Title: GRF5 – 14-3-3-like protein GF14 upsilon in Arabidopsis thaliana

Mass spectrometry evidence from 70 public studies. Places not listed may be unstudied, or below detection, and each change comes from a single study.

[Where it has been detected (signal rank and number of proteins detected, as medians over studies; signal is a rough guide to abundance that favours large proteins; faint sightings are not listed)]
* embryo | no. 89 of 1900 (1 study)
* seedling (Arabidopsis thaliana with Actinacidiphila cocklensis) | no. 120 of 2400 (1 study)
* seedling (Arabidopsis thaliana with Actinacidiphila bryophytorum) | no. 120 of 2400 (1 study)
* seed | no. 130 of 1400 (3 studies, 97 to 310)
* dry seed | no. 220 of 2800 (1 study)
* mature pollen | no. 280 of 3700 (1 study)
* root | no. 320 of 4800 (7 studies, 210 to 4500)
* leaf trichomes | no. 180 of 940 (1 study)
* whole plant | no. 550 of 4600 (5 studies, 87 to 970)
* shoot | no. 840 of 4400 (5 studies, 300 to 4100)
* leaf | no. 640 of 2600 (12 studies, middle half 540 to 1000)
* seedling | no. 900 of 3800 (17 studies, middle half 380 to 1300)
* cell suspension culture | no. 1100 of 4800 (1 study)
* rosette | no. 1100 of 2500 (5 studies, 440 to 2400)
* cultured cells | no. 1700 of 3500 (3 studies, 600 to 1800)
* leaf epidermis | no. 1700 of 3700 (1 study)
* leaf epidermis (Arabidopsis thaliana with Fusarium graminearum) | no. 2300 of 3600 (1 study)

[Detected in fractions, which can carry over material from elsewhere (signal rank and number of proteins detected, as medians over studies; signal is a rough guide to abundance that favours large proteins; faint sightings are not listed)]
* cell suspension culture, soluble fraction | no. 130 of 6000 (1 study)
* hypocotyl, cytosol | no. 130 of 2900 (1 study)
* seed, polysomes | no. 320 of 5300 (1 study)
* cultured cells, clathrin-coated vesicles | no. 330 of 3400 (1 study)
* inflorescence, nuclei-enriched extract | no. 370 of 3200 (1 study)
* leaf, membranes | no. 370 of 2600 (1 study)
* seed, monosomes | no. 830 of 6300 (1 study)
* leaf, ammonium sulfate fraction | no. 390 of 1300 (1 study)
* root, plasma membrane | no. 960 of 4800 (1 study)
* chloroplasts | no. 970 of 3700 (1 study)

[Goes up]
* carbon starvation vs control with carbon, in atg5 knockout, in Arabidopsis thaliana plants: 2x (n=4)
* nitrogen starvation vs control with nitrogen, in atg5 knockout, in Arabidopsis thaliana plants: 1.6x (n=4)
* nitrogen starvation vs control with nitrogen, in atg7 knockout, in Arabidopsis thaliana plants: 1.8x (n=4)
* carbon starvation vs control with carbon, in atg8 nine-gene mutant, in Arabidopsis thaliana plants: 1.9x (n=4)

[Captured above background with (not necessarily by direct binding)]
* SPL-GFP anti-GFP pull-down vs input, in anti-GFP pull-downs from nuclear extracts of induced inflorescences of Arabidopsis thaliana pSPL:SPL-GFP pAP1:AP1-GR ap1 cal plants at 9 days after induction vs nuclear extracts of induced inflorescences of Arabidopsis thaliana pSPL:SPL-GFP pAP1:AP1-GR ap1 cal plants at 9 days after induction: 5.3x (n=4)
* GFP-FREE1 pull-down vs GFP alone, in anti-GFP pull-downs from Arabidopsis thaliana seedlings: quantified only in GFP-FREE1 (n=3)
* 3HA-mCherry-FD pull-down vs control pull-down, in anti-HA pull-downs of nuclear extracts from Arabidopsis thaliana seedlings: 52x (n=3)
* CHR4 pull-down vs YFP alone, in GFP-trap pull-downs from nuclei of Arabidopsis thaliana shoot tissue: 60x (n=3)